# MYO1 – Myosin-1, Saccharomyces cerevisiae

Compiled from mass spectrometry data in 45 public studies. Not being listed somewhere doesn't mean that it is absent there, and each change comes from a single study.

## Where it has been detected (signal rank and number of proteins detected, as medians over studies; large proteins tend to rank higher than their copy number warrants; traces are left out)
* cultured cells — no. 1400 of 3700 (37 studies, middle half 990 to 2000)

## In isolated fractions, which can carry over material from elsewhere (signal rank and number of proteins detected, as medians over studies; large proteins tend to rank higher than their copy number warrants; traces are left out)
* cultured cells, carbonate-washed membranes — no. 190 of 2900 (1 study)
* cultured cells, crude membranes — no. 300 of 3500 (1 study)
* cultured cells, ER membranes, Elo3 immunoisolation — no. 280 of 2100 (1 study)
* cultured cells, vacuolar membrane — no. 390 of 2600 (1 study)
* cultured cells, nucleus — no. 480 of 3400 (1 study)
* cultured cells, chromatin — no. 610 of 4300 (2 studies, 310 to 920)
* cultured cells, ER membranes, Rtn1 immunoisolation — no. 440 of 1600 (1 study)

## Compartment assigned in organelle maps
* actin-associated — yeast cells

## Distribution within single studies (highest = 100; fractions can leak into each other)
* fractions of cultured cells: carbonate-washed membranes 100, ER membranes, Rtn1 immunoisolation 84, crude membranes 72, whole 50
* fractions of cultured cells: 1,000 g pellet 100, 3,000 g pellet 67, cytosol 38, 6,000 g pellet 26, down to 24,000 g pellet 9

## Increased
* 37 °C for 30 min then recovery at 25 °C vs 25 °C — soluble fraction of Saccharomyces cerevisiae cultures — 2.3x (n=3)
* 42 °C for 30 min vs 25 °C, Hsf1-depleted Msn2/4-deleted cells — Saccharomyces cerevisiae anchor-away strain cells — 3.1x (n=3)
* Hsf1 depletion with Msn2/Msn4 deletion vs control strain, at 42 °C for 30 min — Saccharomyces cerevisiae anchor-away strain cells — 2.7x (n=3)
* 2 h recovery vs YPE growth, wild type — Saccharomyces cerevisiae cells — 1.6x (n=3)
* spe1 deletion vs wild type, both under 6 h nitrogen starvation — Saccharomyces cerevisiae BY4741 yeast cells — 1.6x (n=4)

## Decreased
* tunicamycin (4 h) vs untreated — wild-type Saccharomyces cerevisiae cells grown in SCD medium — 19x (n=4)
* tunicamycin (4 h) vs untreated, in rpn4 deletion cells — wild-type Saccharomyces cerevisiae cells grown in SCD medium — 1.9x (n=4)
* 46 °C for 10 min vs 25 °C — soluble fraction of Saccharomyces cerevisiae cultures — 5.6x (n=3)
* Zeocin vs untreated, in wild-type cells — chromatin fraction of alpha-factor G1-arrested Saccharomyces cerevisiae cells — 2.2x (n=3)
* tryptophan-lacking vs tryptophan-containing medium, both in hydroxyurea — ymr1∆ inp53∆ mutant Saccharomyces cerevisiae cells — 9.3x (n=3)
* 42 °C for 60 min vs 25 °C, Hsf1-depleted Msn2/4-deleted cells — Saccharomyces cerevisiae cells — 1.8x (n=3)
* 8 mM DTT (2 h) vs untreated — whole-cell homogenate of Saccharomyces cerevisiae (strain SSY122) cells grown in SCD medium — 1.9x (n=3)
* 2 ug/ml tunicamycin (3 h) vs untreated — whole-cell homogenate of Saccharomyces cerevisiae (strain SSY122) cells grown in SCD medium — 4.5x (n=3)
* ethanol vs glucose as carbon source, wild type — Saccharomyces cerevisiae cells — 2x (n=4)

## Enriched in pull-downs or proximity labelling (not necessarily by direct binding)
* GFP-Atg11 pull-down vs GFP alone — anti-GFP pull-downs from phosphate-starved Saccharomyces cerevisiae cells — 15x (n=4)

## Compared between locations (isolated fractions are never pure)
* Elo3-isolated ER membranes vs whole cell lysate — Saccharomyces cerevisiae cells expressing Elo3 bait grown in SCD complete medium — 2.3x higher (n=3)
* Rtn1-isolated ER membranes vs whole cell lysate — Saccharomyces cerevisiae cells expressing Rtn1 bait grown in SCD complete medium — 2.7x higher (n=3)

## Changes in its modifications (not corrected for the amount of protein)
* S1040 phosphorylation (P08964): rapamycin for 1 h vs untreated, in npr1 deletion cells — Saccharomyces cerevisiae cells grown in synthetic dextrose complete medium — 1.7x higher (n=3)
* S1040 phosphorylation (P08964): nitrogen starvation vs exponential growth, wild type — Saccharomyces cerevisiae wild-type cells grown in synthetic dextrose complete medium — 1.7x higher (n=6)
* S1171 phosphorylation (P08964): nitrogen starvation vs exponential growth, wild type — Saccharomyces cerevisiae wild-type cells grown in synthetic dextrose complete medium — 2.1x lower (n=6)
* S1175 phosphorylation (P08964): rapamycin for 1 h vs untreated, in npr1 deletion cells — Saccharomyces cerevisiae cells grown in synthetic dextrose complete medium — 1.9x higher (n=3)
* S1359 phosphorylation (P08964): nitrogen starvation vs exponential growth, wild type — Saccharomyces cerevisiae wild-type cells grown in synthetic dextrose complete medium — 3.9x lower (n=6)
* S1360 phosphorylation (P08964): nitrogen starvation vs exponential growth, wild type — Saccharomyces cerevisiae wild-type cells grown in synthetic dextrose complete medium — 2.3x lower (n=6)
* S1362 phosphorylation (P08964): nitrogen starvation vs exponential growth, wild type — Saccharomyces cerevisiae wild-type cells grown in synthetic dextrose complete medium — 2.1x lower (n=6)
* T1218 phosphorylation (P08964): nitrogen starvation vs exponential growth, wild type — Saccharomyces cerevisiae wild-type cells grown in synthetic dextrose complete medium — 1.9x lower (n=6)